**NCU09138 – Peroxisomal dehydratase, Neurospora crassa**

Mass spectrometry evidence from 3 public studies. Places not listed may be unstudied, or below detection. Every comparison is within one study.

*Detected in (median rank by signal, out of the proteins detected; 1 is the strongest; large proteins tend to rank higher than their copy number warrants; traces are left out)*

mycelium — no. 720 of 3600 (1 study)
conidia — no. 1200 of 3600 (1 study)
cultured cells — no. 1200 of 3200 (2 studies, 930 to 1500)